Title: ilvD (Dihydroxy-acid dehydratase), Streptomyces coelicolor [O69198]

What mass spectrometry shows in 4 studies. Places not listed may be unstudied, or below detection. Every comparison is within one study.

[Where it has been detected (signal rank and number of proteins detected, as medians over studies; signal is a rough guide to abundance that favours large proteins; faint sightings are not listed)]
  cultured cells | #750 of 1900 (4 studies, 100 to 1100)

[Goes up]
  M1152 vs M145 at 33 h after inoculation [mycelium of Streptomyces coelicolor M1152 from batch fermentations vs mycelium of Streptomyces coelicolor M145 from batch fermentations]: 1.8x (n=3)
  strain 2H1I vs wild type [Streptomyces coelicolor colonies grown on SFM agar]: 4.4x (n=3)
  strain 9H1A vs wild type [Streptomyces coelicolor colonies grown on SFM agar]: 4.7x (n=3)